# Ift57 (Intraflagellar transport protein 57 homolog) in Mus musculus

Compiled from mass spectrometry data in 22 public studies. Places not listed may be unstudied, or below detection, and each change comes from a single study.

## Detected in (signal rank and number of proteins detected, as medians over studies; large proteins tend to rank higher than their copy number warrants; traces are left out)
• round spermatids; rank 1500 of 6100 (2 studies, 1300 to 1700)
• testis; rank 1900 of 5900 (5 studies, 1300 to 2400)
• femur; rank 2500 of 6200 (1 study)
• pelvis; rank 2900 of 6100 (1 study)
• mini-oocytes; rank 3000 of 6000 (1 study)
• alveolar type 2 cells; rank 2600 of 3700 (1 study)
• forearm bone; rank 3400 of 6400 (1 study)
• retina; rank 4000 of 7500 (2 studies, 3600 to 4300)
• blood progenitor cells; rank 4300 of 8300 (1 study)
• lung; rank 3900 of 6300 (2 studies, 1800 to 5900)
• embryo head; rank 4200 of 7400 (1 study)
• head; rank 3800 of 5800 (1 study)
• neural progenitor cells; rank 4300 of 6300 (1 study)
• cerebral cortex; rank 5600 of 8600 (1 study)

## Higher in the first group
• sorted male germ cells from mouse testis; early pachytene vs zygotene spermatocytes: 3.3x (n=3)
• sorted male germ cells from mouse testis; early diplotene vs late pachytene spermatocytes: 1.6x (n=3)

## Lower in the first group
• mouse embryonic fibroblasts with wild-type eIF2α (S/S); 200 nM halofuginone (5 h) vs untreated, in eIF2α S/S cells: 1.5x (n=2)
• mouse embryonic fibroblasts with non-phosphorylatable eIF2α (S51A, A/A); 200 nM halofuginone (5 h) vs untreated, in eIF2α A/A cells: 1.3x (n=2)
• Wnk1 fl/- MLL-AF9 mouse leukaemia cells grown in culture; WNK1 inhibitor Compound 12 (3 h) vs DMSO: 1.4x (n=4)

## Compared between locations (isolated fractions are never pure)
• Mus musculus; lung vs kidney: quantified only in lung (n=3)

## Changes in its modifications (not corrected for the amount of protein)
• S188 phosphorylation (Q8BXG3): ULK1/ULK2 double knockout mouse embryonic fibroblasts; human ULK1 re-expression vs vector control, both starved in HBSS: 4.1x higher (n=5)